== PP_4620 Fumarylacetoacetase in Pseudomonas putida [Q88E48] ==

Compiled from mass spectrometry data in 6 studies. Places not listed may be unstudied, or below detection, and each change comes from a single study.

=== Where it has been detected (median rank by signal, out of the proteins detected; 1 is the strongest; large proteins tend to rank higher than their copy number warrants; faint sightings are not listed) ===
• cultured cells; #670 of 1900 (6 studies, 440 to 1200)

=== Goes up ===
• Pseudomonas putida KT2440 wild-type strain cultures | acetate vs glucose as carbon source | 2.8× (n=3)
• Pseudomonas putida KT2440 engineered strain 2595 | 24 h vs 8 h in deepwell plates | 2.7× (n=3)
• Pseudomonas putida KT2440 engineered strain 2595 | 48 h vs 8 h in deepwell plates | 2.9× (n=3)
• Pseudomonas putida KT2440 engineered strain 2595 | 24 h vs 8 h in tubes | 5.4× (n=3)
• Pseudomonas putida KT2440 engineered strain 2595 | 48 h vs 8 h in tubes | 7× (n=3)

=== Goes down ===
• engineered Pseudomonas putida KT2440 strain 2162 cells | gacA deletion vs parent strain | 1.5× (n=4)
• Pseudomonas putida KT2440 isoprenol-producing CRISPRi strains | CRISPRi of PP_0813, PP_1769, PP_4189 vs control strain | 4.9× (n=3)